== At4g32610 – Copper ion binding protein, Arabidopsis thaliana ==

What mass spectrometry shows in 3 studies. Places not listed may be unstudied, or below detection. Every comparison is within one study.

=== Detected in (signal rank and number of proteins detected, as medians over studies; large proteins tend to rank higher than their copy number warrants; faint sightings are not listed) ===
  whole plant: #3100 of 10000 (1 study)

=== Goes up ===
  phosphate vs phosphite [Arabidopsis thaliana suspension cell cultures]: 1.6× (n=4)

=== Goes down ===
  nitrogen starvation vs control with nitrogen [Arabidopsis thaliana Col-0 plants]: 4× (n=4)
  nitrogen starvation vs control with nitrogen, in atg5 knockout [Arabidopsis thaliana plants]: 4.9× (n=4)
  nitrogen starvation vs control with nitrogen, in atg7 knockout [Arabidopsis thaliana plants]: 4.1× (n=4)
  nitrogen starvation vs control with nitrogen, in atg8 nine-gene mutant [Arabidopsis thaliana plants]: quantified only in atg8 control (n=4)